Proteome of human A375 melanoma cells after four days in riboflavin-deficient medium

A375 melanoma cells were cultured for 96 hours in DMEM with dialysed serum, either lacking riboflavin or supplemented with 1 µM riboflavin. Without riboflavin, cells cannot make FMN and FAD, so flavoproteins may lose their cofactor and become unstable. Among these is the ferroptosis suppressor FSP1 (AIFM2), which recycles radical-trapping antioxidants in membranes.

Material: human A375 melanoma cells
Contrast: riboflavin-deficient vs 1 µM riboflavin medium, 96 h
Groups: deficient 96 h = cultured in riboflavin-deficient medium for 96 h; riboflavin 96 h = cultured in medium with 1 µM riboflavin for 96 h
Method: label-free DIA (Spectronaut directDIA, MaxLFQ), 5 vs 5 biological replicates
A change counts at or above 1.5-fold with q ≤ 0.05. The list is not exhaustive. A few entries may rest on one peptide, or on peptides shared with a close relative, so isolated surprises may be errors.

Of 7770 proteins compared, 110 were higher and 152 lower in “deficient 96 h” than in “riboflavin 96 h”.

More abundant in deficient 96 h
HMOX1 (Heme oxygenase 1) [P09601] — 29-fold
HSPA1A/HSPA1B (Heat shock 70 kDa protein 1A) [P0DMV8] — 5.4-fold
FOSB (Protein FosB) [P53539] — 4.8-fold
SPANXD/SPANXC (Sperm protein associated with the nucleus on the X chromosome D) [Q9BXN6] — 3.8-fold
HSPA6 (Heat shock 70 kDa protein 6) [P17066] — 3.8-fold
AKR1C1 (Aldo-keto reductase family 1 member C1) [Q04828] — 3.6-fold
SNAI1 (Zinc finger protein SNAI1) [O95863] — 3.4-fold
AKR1C3 (Aldo-keto reductase family 1 member C3) [P42330] — 3-fold
SPANXB1 (Sperm protein associated with the nucleus on the X chromosome B1) [Q9NS25] — 2.9-fold
SRXN1 (Sulfiredoxin-1) [Q9BYN0] — 2.7-fold
KYNU (Kynureninase) [Q16719] — 2.7-fold
SQSTM1 (Sequestosome-1) [Q13501] — 2.6-fold
GLRX2 (Glutaredoxin-2, mitochondrial) [Q9NS18] — 2.5-fold
CSRNP1 (Cysteine/serine-rich nuclear protein 1) [Q96S65] — 2.5-fold
GPC1 (Glypican-1) [P35052] — 2.4-fold
AMIGO2 (Amphoterin-induced protein 2) [Q86SJ2] — 2.4-fold
TXNRD1 (Thioredoxin reductase 1, cytoplasmic) [Q16881] — 2.4-fold
AKR1C2 (Aldo-keto reductase family 1 member C2) [P52895] — 2.3-fold
HSPA2 (Heat shock-related 70 kDa protein 2) [P54652] — 2.3-fold
PHLDA3 (Pleckstrin homology-like domain family A member 3) [Q9Y5J5] — 2.2-fold
DNAJB4 (DnaJ homolog subfamily B member 4) [Q9UDY4] — 2.2-fold
ALDOC (Fructose-bisphosphate aldolase C) [P09972] — 2.1-fold
ZFP36L1 (mRNA decay activator protein ZFP36L1) [Q07352] — 2-fold
CD81 (CD81 antigen) [P60033] — 2-fold
LETM2 (LETM1 domain-containing protein LETM2, mitochondrial) [Q2VYF4] — 2-fold
FHL2 (Four and a half LIM domains protein 2) [Q14192] — 2-fold
S100P (Protein S100-P) [P25815] — 2-fold
PLIN2 (Perilipin-2) [Q99541] — 2-fold
FAS (Tumor necrosis factor receptor superfamily member 6) [P25445] — 2-fold
CD9 (CD9 antigen) [P21926] — 1.9-fold
CCN2 (CCN family member 2) [P29279] — 1.9-fold
DNAJB5 (DnaJ homolog subfamily B member 5) [O75953] — 1.9-fold
GCLM (Glutamate--cysteine ligase regulatory subunit) [P48507] — 1.9-fold
LPXN (Leupaxin) [O60711] — 1.9-fold
IREB2 (Iron-responsive element-binding protein 2) [P48200] — 1.9-fold
GSR (Glutathione reductase, mitochondrial) [P00390] — 1.9-fold
WNT5A (Protein Wnt-5a) [P41221] — 1.9-fold
NDRG1 (Protein NDRG1) [Q92597] — 1.9-fold
NMNAT1 (Nicotinamide/nicotinic acid mononucleotide adenylyltransferase 1) [Q9HAN9] — 1.9-fold
NKX1-2 (NK1 transcription factor-related protein 2) [Q9UD57] — 1.8-fold
CPA4 (Carboxypeptidase A4) [Q9UI42] — 1.8-fold
SFN (14-3-3 protein sigma) [P31947] — 1.8-fold
MT-CO1 (Cytochrome c oxidase subunit 1) [P00395] — 1.8-fold
TMBIM6 (Bax inhibitor 1) [P55061] — 1.8-fold
SLC48A1 (Heme transporter HRG1) [Q6P1K1] — 1.8-fold
TROAP (Tastin) [Q12815] — 1.8-fold
RPF1 (Ribosome production factor 1) [Q9H9Y2] — 1.7-fold
FGF1 (Fibroblast growth factor 1) [P05230] — 1.7-fold
TGFB1 (Transforming growth factor beta-1 proprotein) [P01137] — 1.7-fold
TNKS (Poly [ADP-ribose] polymerase tankyrase-1) [O95271] — 1.7-fold
TNFRSF10A (Tumor necrosis factor receptor superfamily member 10A) [O00220] — 1.7-fold
RPS12 (Small ribosomal subunit protein eS12) [P25398] — 1.7-fold
WDR74 (WD repeat-containing protein 74) [Q6RFH5] — 1.7-fold
ENC1 (Ectoderm-neural cortex protein 1) [O14682] — 1.7-fold
ABCC2 (ATP-binding cassette sub-family C member 2) [Q92887] — 1.7-fold
TXN (Thioredoxin) [P10599] — 1.7-fold
EPHX1 (Epoxide hydrolase 1) [P07099] — 1.7-fold
GCLC (Glutamate--cysteine ligase catalytic subunit) [P48506] — 1.7-fold
E2F7 (Transcription factor E2F7) [Q96AV8] — 1.7-fold
ABHD5 (1-acylglycerol-3-phosphate O-acyltransferase ABHD5) [Q8WTS1] — 1.7-fold
SLC6A6 (Sodium- and chloride-dependent taurine transporter) [P31641] — 1.7-fold
DNAJB1 (DnaJ homolog subfamily B member 1) [P25685] — 1.6-fold
SUPT16H (FACT complex subunit SPT16) [Q9Y5B9] — 1.6-fold
RPL5 (Large ribosomal subunit protein uL18) [P46777] — 1.6-fold
RHOF (Rho-related GTP-binding protein RhoF) [Q9HBH0] — 1.6-fold
RND3 (Rho-related GTP-binding protein RhoE) [P61587] — 1.6-fold
MGST1 (Microsomal glutathione S-transferase 1) [P10620] — 1.6-fold
RACK1 (Small ribosomal subunit protein RACK1) [P63244] — 1.6-fold
TACC3 (Transforming acidic coiled-coil-containing protein 3) [Q9Y6A5] — 1.6-fold
MACROH2A1 (Core histone macro-H2A.1) [O75367] — 1.6-fold
CROT (Peroxisomal carnitine O-octanoyltransferase) [Q9UKG9] — 1.6-fold
H2BC12L (Histone H2B type F-S) [P57053] — 1.6-fold
ME1 (NADP-dependent malic enzyme) [P48163] — 1.6-fold
S100A2 (Protein S100-A2) [P29034] — 1.6-fold
G6PD (Glucose-6-phosphate 1-dehydrogenase) [P11413] — 1.6-fold
PLAUR (Urokinase plasminogen activator surface receptor) [Q03405] — 1.6-fold
DNAJC6 (Auxilin) [O75061] — 1.6-fold
PARP1 (Poly [ADP-ribose] polymerase 1) [P09874] — 1.6-fold
ZNF280C (Zinc finger protein 280C) [Q8ND82] — 1.6-fold
H3-7 (Histone H3-7) [Q5TEC6] — 1.6-fold
TRIM16 (Tripartite motif-containing protein 16) [O95361] — 1.6-fold
SKA3 (Spindle and kinetochore-associated protein 3) [Q8IX90] — 1.6-fold
CAV2 (Caveolin-2) [P51636] — 1.6-fold
INHBA (Inhibin beta A chain) [P08476] — 1.6-fold
KHDRBS3 (KH domain-containing, RNA-binding, signal transduction-associated protein 3) [O75525] — 1.6-fold
LGALS8 (Galectin-8) [O00214] — 1.5-fold
CDKN1A (Cyclin-dependent kinase inhibitor 1) [P38936] — 1.5-fold
CUEDC2 (CUE domain-containing protein 2) [Q9H467] — 1.5-fold
CTSL (Procathepsin L) [P07711] — 1.5-fold
RBMS1 (RNA-binding motif, single-stranded-interacting protein 1) [P29558] — 1.5-fold
PROSER2 (Proline and serine-rich protein 2) [Q86WR7] — 1.5-fold
CBX3 (Chromobox protein homolog 3) [Q13185] — 1.5-fold
SESN2 (Sestrin-2) [P58004] — 1.5-fold
ACOX1 (Peroxisomal acyl-coenzyme A oxidase 1) [Q15067] — 1.5-fold
PRELID3B (PRELI domain containing protein 3B) [Q9Y3B1] — 1.5-fold
SSRP1 (FACT complex subunit SSRP1) [Q08945] — 1.5-fold
FERMT1 (Fermitin family homolog 1) [Q9BQL6] — 1.5-fold
CD55 (Complement decay-accelerating factor) [P08174] — 1.5-fold
SGO1 (Shugoshin 1) [Q5FBB7] — 1.5-fold
RRM2 (Ribonucleoside-diphosphate reductase subunit M2) [P31350] — 1.5-fold
NPM1 (Nucleophosmin) [P06748] — 1.5-fold
DUSP4 (Dual specificity protein phosphatase 4) [Q13115] — 1.5-fold
GRAMD1B (Protein Aster-B) [Q3KR37] — 1.5-fold

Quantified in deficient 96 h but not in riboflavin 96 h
RRAD (GTP-binding protein RAD) [P55042] — 5/5 replicates
GDF15 (Growth/differentiation factor 15) [Q99988] — 5/5 replicates
FOS (Protein c-Fos) [P01100] — 5/5 replicates
OSGIN1 (Oxidative stress-induced growth inhibitor 1) [Q9UJX0] — 5/5 replicates
CSMD1 (CUB and sushi domain-containing protein 1) [Q96PZ7] — 4/5 replicates
NATD1 (Protein NATD1) [Q8N6N6] — 4/5 replicates
ZFAND2A (AN1-type zinc finger protein 2A) [Q8N6M9] — 5/5 replicates

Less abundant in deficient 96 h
NDUFA7 (NADH dehydrogenase [ubiquinone] 1 alpha subcomplex subunit 7) [O95182] — 6.7-fold
DDX11 (ATP-dependent DNA helicase DDX11) [Q96FC9] — 6.1-fold
NQO1 (NAD(P)H dehydrogenase [quinone] 1) [P15559] — 5.6-fold
DPYD (Dihydropyrimidine dehydrogenase [NADP(+)]) [Q12882] — 5-fold
PYROXD1 (Pyridine nucleotide-disulfide oxidoreductase domain-containing protein 1) [Q8WU10] — 5-fold
NDUFA12 (NADH dehydrogenase [ubiquinone] 1 alpha subcomplex subunit 12) [Q9UI09] — 4.6-fold
PNPO (Pyridoxine-5'-phosphate oxidase) [Q9NVS9] — 4.5-fold
DUS3L (tRNA-dihydrouridine(47) synthase [NAD(P)(+)]-like) [Q96G46] — 4.2-fold
DLD (Dihydrolipoyl dehydrogenase, mitochondrial) [P09622] — 4.1-fold
NDUFS4 (NADH dehydrogenase [ubiquinone] iron-sulfur protein 4, mitochondrial) [O43181] — 4-fold
DUS2 (tRNA-dihydrouridine(20) synthase [NAD(P)+]-like) [Q9NX74] — 3.7-fold
GARIN5B (Golgi-associated RAB2 interactor protein 5B) [Q8N5Q1] — 3.5-fold
PPOX (Protoporphyrinogen oxidase) [P50336] — 3.5-fold
NDUFS1 (NADH-ubiquinone oxidoreductase 75 kDa subunit, mitochondrial) [P28331] — 3.4-fold
MICAL1 ([F-actin]-monooxygenase MICAL1) [Q8TDZ2] — 3.3-fold
AGPS (Alkyldihydroxyacetonephosphate synthase, peroxisomal) [O00116] — 3.2-fold
PCYOX1 (Prenylcysteine oxidase 1) [Q9UHG3] — 3-fold
NDUFA2 (NADH dehydrogenase [ubiquinone] 1 alpha subcomplex subunit 2) [O43678] — 2.9-fold
SCD (Stearoyl-CoA desaturase) [O00767] — 2.9-fold
NDUFV3 (NADH dehydrogenase [ubiquinone] flavoprotein 3, mitochondrial) [P56181] — 2.9-fold
SDHB (Succinate dehydrogenase [ubiquinone] iron-sulfur subunit, mitochondrial) [P21912] — 2.9-fold
HLA-DQA1 (HLA class II histocompatibility antigen, DQ alpha 1 chain) [P01909] — 2.9-fold
NDUFA6 (NADH dehydrogenase [ubiquinone] 1 alpha subcomplex subunit 6) [P56556] — 2.8-fold
NDUFV1 (NADH dehydrogenase [ubiquinone] flavoprotein 1, mitochondrial) [P49821] — 2.8-fold
CEMIP (Cell migration-inducing and hyaluronan-binding protein) [Q8WUJ3] — 2.8-fold
MICAL3 ([F-actin]-monooxygenase MICAL3) [Q7RTP6] — 2.8-fold
PPAT (Amidophosphoribosyltransferase) [Q06203] — 2.7-fold
NDUFS6 (NADH dehydrogenase [ubiquinone] iron-sulfur protein 6, mitochondrial) [O75380] — 2.7-fold
SDHA (Succinate dehydrogenase [ubiquinone] flavoprotein subunit, mitochondrial) [P31040] — 2.6-fold
NDOR1 (NADPH-dependent diflavin oxidoreductase 1) [Q9UHB4] — 2.6-fold
SDHC (Succinate dehydrogenase cytochrome b560 subunit, mitochondrial) [Q99643] — 2.6-fold
CISD3 (CDGSH iron-sulfur domain-containing protein 3, mitochondrial) [P0C7P0] — 2.5-fold
POLD1 (DNA polymerase delta catalytic subunit) [P28340] — 2.4-fold
CIAO3 (Cytosolic iron-sulfur assembly component 3) [Q9H6Q4] — 2.4-fold
MID1IP1 (Mid1-interacting protein 1) [Q9NPA3] — 2.4-fold
ELP3 (Elongator complex protein 3) [Q9H9T3] — 2.4-fold
NDUFV2 (NADH dehydrogenase [ubiquinone] flavoprotein 2, mitochondrial) [P19404] — 2.3-fold
AIFM1 (Apoptosis-inducing factor 1, mitochondrial) [O95831] — 2.3-fold
FTL (Ferritin light chain) [P02792] — 2.3-fold
ACADM (Medium-chain specific acyl-CoA dehydrogenase, mitochondrial) [P11310] — 2.2-fold
MFAP3 (Microfibril-associated glycoprotein 3) [P55082] — 2.1-fold
PHF19 (PHD finger protein 19) [Q5T6S3] — 2.1-fold
EYA1 (Protein phosphatase EYA1) [Q99502] — 2.1-fold
CCDC106 (Coiled-coil domain-containing protein 106) [Q9BWC9] — 2.1-fold
KGD4 (Alpha-ketoglutarate dehydrogenase component 4) [P82909] — 2.1-fold
DEPTOR (DEP domain-containing mTOR-interacting protein) [Q8TB45] — 2.1-fold
ACADVL (Very long-chain specific acyl-CoA dehydrogenase, mitochondrial) [P49748] — 2-fold
POLE (DNA polymerase epsilon catalytic subunit A) [Q07864] — 2-fold
ETFDH (Electron transfer flavoprotein-ubiquinone oxidoreductase, mitochondrial) [Q16134] — 2-fold
MEOX2 (Homeobox protein MOX-2) [P50222] — 2-fold
HOXB9 (Homeobox protein Hox-B9) [P17482] — 2-fold
MTRR (Methionine synthase reductase) [Q9UBK8] — 2-fold
DPH1 (2-(3-amino-3-carboxypropyl)histidine synthase subunit 1) [Q9BZG8] — 2-fold
NID1 (Nidogen-1) [P14543] — 1.9-fold
SREBF1 (Sterol regulatory element-binding protein 1) [P36956] — 1.9-fold
HLA-DQB1 (HLA class II histocompatibility antigen, DQ beta 1 chain) [P01920] — 1.9-fold
PXDN (Peroxidasin homolog) [Q92626] — 1.9-fold
CCDC102A (Coiled-coil domain-containing protein 102A) [Q96A19] — 1.9-fold
CYB5R1 (NADH-cytochrome b5 reductase 1) [Q9UHQ9] — 1.9-fold
ZNF580 (Zinc finger protein 580) [Q9UK33] — 1.9-fold
CENPL (Centromere protein L) [Q8N0S6] — 1.9-fold
ENSEMBL:ENSBTAP00000032840 (taurus) similar to apolipoprotein B, partial) — 1.8-fold
TMEM59 (Transmembrane protein 59) [Q9BXS4] — 1.8-fold
POLD3 (DNA polymerase delta subunit 3) [Q15054] — 1.8-fold
LRRC41 (Leucine-rich repeat-containing protein 41) [Q15345] — 1.8-fold
CYP27B1 (25-hydroxyvitamin D-1 alpha hydroxylase, mitochondrial) [O15528] — 1.8-fold
TTYH3 (Protein tweety homolog 3) [Q9C0H2] — 1.8-fold
TIMM10B (Mitochondrial import inner membrane translocase subunit Tim10 B) [Q9Y5J6] — 1.8-fold
CDT1 (DNA replication factor Cdt1) [Q9H211] — 1.8-fold
SOX11 (Transcription factor SOX-11) [P35716] — 1.8-fold
DEDD (Death effector domain-containing protein) [O75618] — 1.8-fold
DCTPP1 (dCTP pyrophosphatase 1) [Q9H773] — 1.8-fold
SELENOH (Selenoprotein H) [Q8IZQ5] — 1.8-fold
TOMM6 (Mitochondrial import receptor subunit TOM6 homolog) [Q96B49] — 1.8-fold
EPHA3 (Ephrin type-A receptor 3) [P29320] — 1.8-fold
PRIM2 (DNA primase large subunit) [P49643] — 1.8-fold
TXNIP (Thioredoxin-interacting protein) [Q9H3M7] — 1.7-fold
LDLR (Low-density lipoprotein receptor) [P01130] — 1.7-fold
EMILIN1 (EMILIN-1) [Q9Y6C2] — 1.7-fold
POLD2 (DNA polymerase delta subunit 2) [P49005] — 1.7-fold
CCDC14 (Coiled-coil domain-containing protein 14) [Q49A88] — 1.7-fold
ADGRA3 (Adhesion G protein-coupled receptor A3) [Q8IWK6] — 1.7-fold
POLD4 (DNA polymerase delta subunit 4) [Q9HCU8] — 1.7-fold
POLE2 (DNA polymerase epsilon subunit 2) [P56282] — 1.7-fold
ELP2 (Elongator complex protein 2) [Q6IA86] — 1.7-fold
SIX5 (Homeobox protein SIX5) [Q8N196] — 1.7-fold
COQ8B (Atypical kinase COQ8B, mitochondrial) [Q96D53] — 1.7-fold
TENT2 (Poly(A) RNA polymerase GLD2) [Q6PIY7] — 1.7-fold
ERBB3 (Receptor tyrosine-protein kinase erbB-3) [P21860] — 1.7-fold
DHODH (Dihydroorotate dehydrogenase (quinone), mitochondrial) [Q02127] — 1.7-fold
POU3F2 (POU domain, class 3, transcription factor 2) [P20265] — 1.7-fold
CYC1 (Cytochrome c1, heme protein, mitochondrial) [P08574] — 1.7-fold
USP53 (Ubiquitin carboxyl-terminal hydrolase 53) [Q70EK8] — 1.7-fold
ERO1A (ERO1-like protein alpha) [Q96HE7] — 1.7-fold
CNTNAP1 (Contactin-associated protein 1) [P78357] — 1.7-fold
GTPBP2 (GTP-binding protein 2) [Q9BX10] — 1.7-fold
SLC39A1 (Zinc transporter ZIP1) [Q9NY26] — 1.7-fold
ACO1 (Cytoplasmic aconitate hydratase) [P21399] — 1.6-fold
SMIM10L1 (Small integral membrane protein 10-like protein 1) [P0DMW3] — 1.6-fold
LAMA5 (Laminin subunit alpha-5) [O15230] — 1.6-fold
FBN1 (Fibrillin-1) [P35555] — 1.6-fold
OBSL1 (Obscurin-like protein 1) [O75147] — 1.6-fold
LOXL4 (Lysyl oxidase homolog 4) [Q96JB6] — 1.6-fold
LRP1 (Prolow-density lipoprotein receptor-related protein 1) [Q07954] — 1.6-fold
PRRX1 (Paired mesoderm homeobox protein 1) [P54821] — 1.6-fold
PTK7 (Inactive tyrosine-protein kinase 7) [Q13308] — 1.6-fold
PCDHGC3 (Protocadherin gamma-C3) [Q9UN70] — 1.6-fold
CDC25C (M-phase inducer phosphatase 3) [P30307] — 1.6-fold
ANKH (Mineralization regulator ANKH) [Q9HCJ1] — 1.6-fold
CD109 (CD109 antigen) [Q6YHK3] — 1.6-fold
GJC1 (Gap junction gamma-1 protein) [P36383] — 1.6-fold
CYP51A1 (Lanosterol 14-alpha demethylase) [Q16850] — 1.6-fold
SOX2 (Transcription factor SOX-2) [P48431] — 1.6-fold
COX7C (Cytochrome c oxidase subunit 7C, mitochondrial) [P15954] — 1.6-fold
CYB5A (Cytochrome b5) [P00167] — 1.6-fold
ERCC2 (General transcription and DNA repair factor IIH helicase subunit XPD) [P18074] — 1.6-fold
SLC38A2 (Sodium-coupled neutral amino acid symporter 2) [Q96QD8] — 1.6-fold
CA5B (Carbonic anhydrase 5B, mitochondrial) [Q9Y2D0] — 1.6-fold
PDE4A (3',5'-cyclic-AMP phosphodiesterase 4A) [P27815] — 1.6-fold
COX19 (Cytochrome c oxidase assembly protein COX19) [Q49B96] — 1.6-fold
PTPRF (Receptor-type tyrosine-protein phosphatase F) [P10586] — 1.6-fold
AMOT (Angiomotin) [Q4VCS5] — 1.6-fold
TNC (Tenascin) [P24821] — 1.6-fold
FOXD3 (Forkhead box protein D3) [Q9UJU5] — 1.6-fold
RECQL4 (ATP-dependent DNA helicase Q4) [O94761] — 1.6-fold
FTH1 (Ferritin heavy chain) [P02794] — 1.6-fold
ENSEMBL:ENSBTAP00000024146 (taurus) similar to alpha-2-macroglobulin isoform 1) — 1.6-fold
SERPINA3 (Alpha-1-antichymotrypsin) [P01011] — 1.6-fold
DPH2 (2-(3-amino-3-carboxypropyl)histidine synthase subunit 2) [Q9BQC3] — 1.6-fold
GCDH (Glutaryl-CoA dehydrogenase, mitochondrial) [Q92947] — 1.6-fold
COL12A1 (Collagen alpha-1(XII) chain) [Q99715] — 1.6-fold
ST6GAL1 (Beta-galactoside alpha-2,6-sialyltransferase 1) [P15907] — 1.6-fold
POLR3F (DNA-directed RNA polymerase III subunit RPC6) [Q9H1D9] — 1.6-fold
SMARCAL1 (SWI/SNF-related matrix-associated actin-dependent regulator of chromatin subfamily A-like protein 1) [Q9NZC9] — 1.6-fold
AGMO (Alkylglycerol monooxygenase) [Q6ZNB7] — 1.6-fold
ORC1 (Origin recognition complex subunit 1) [Q13415] — 1.5-fold
MRNIP (MRN complex-interacting protein) [Q6NTE8] — 1.5-fold
SMARCA1 (SWI/SNF-related matrix-associated actin-dependent regulator of chromatin subfamily A member 1) [P28370] — 1.5-fold
COX6A1 (Cytochrome c oxidase subunit 6A1, mitochondrial) [P12074] — 1.5-fold
QSOX2 (Sulfhydryl oxidase 2) [Q6ZRP7] — 1.5-fold
KIAA1191 (Putative monooxygenase p33MONOX) [Q96A73] — 1.5-fold
LAMA4 (Laminin subunit alpha-4) [Q16363] — 1.5-fold
DUSP9 (Dual specificity protein phosphatase 9) [Q99956] — 1.5-fold
CEP192 (Centrosomal protein of 192 kDa) [Q8TEP8] — 1.5-fold
NFATC2 (Nuclear factor of activated T-cells, cytoplasmic 2) [Q13469] — 1.5-fold
PCOLCE (Procollagen C-endopeptidase enhancer 1) [Q15113] — 1.5-fold
WIPF1 (WAS/WASL-interacting protein family member 1) [O43516] — 1.5-fold
KMT5A (N-lysine methyltransferase KMT5A) [Q9NQR1] — 1.5-fold
DDR2 (Discoidin domain-containing receptor 2) [Q16832] — 1.5-fold
PCDH1 (Protocadherin-1) [Q08174] — 1.5-fold
POR (NADPH--cytochrome P450 reductase) [P16435] — 1.5-fold
GABARAPL2 (Gamma-aminobutyric acid receptor-associated protein-like 2) [P60520] — 1.5-fold

The decreases are dominated by flavoproteins and components of flavin-containing complexes: complex I subunits (NDUFV1, NDUFS1, NDUFA7), succinate dehydrogenase (SDHA, SDHB), DLD, NQO1, PNPO, DPYD and PPOX. Among the increases are NRF2 targets of an oxidative stress response (HMOX1, AKR1C1–3, TXNRD1, SRXN1, OSGIN1), together with heat shock proteins and immediate-early factors such as FOS and FOSB. The SPANX proteins are cancer-testis antigens expressed by melanoma cells, not contamination with sperm.